## Gallus gallus UTP14A Uncharacterized protein

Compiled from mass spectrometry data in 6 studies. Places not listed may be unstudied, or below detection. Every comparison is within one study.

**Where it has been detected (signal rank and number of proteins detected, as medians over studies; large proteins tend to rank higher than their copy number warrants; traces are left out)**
  DT40 cells — rank 1000 of 4100 (1 study)
  bursa of Fabricius (Gallus gallus with Reticuloendotheliosis virus) — rank 1500 of 5600 (1 study)
  midbrain — rank 2000 of 5800 (1 study)
  chondrogenic micromass culture — rank 2600 of 5900 (1 study)

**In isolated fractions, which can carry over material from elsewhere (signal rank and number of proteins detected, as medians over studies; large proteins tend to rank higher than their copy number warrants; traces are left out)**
  cultured cells, chromosome scaffold — rank 79 of 300 (1 study)
  DT40 cells, chromatin — rank 610 of 4200 (1 study)

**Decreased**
  day 15 vs day 1 of chondrogenic culture, in chondrogenic micromass cultures from chicken embryonic limb bud chondroprogenitor cells: 2.6-fold (n=3)
  day 6 vs day 1 of chondrogenic culture, in chondrogenic micromass cultures from chicken embryonic limb bud chondroprogenitor cells: 5.3-fold (n=3)

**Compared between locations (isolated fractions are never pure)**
  migrasomes (collagen) vs cell body, in Gallus gallus embryo cells: 2-fold lower (n=3)
  migrasomes (trypsin) vs cell body, in Gallus gallus embryo cells: 2-fold lower (n=2)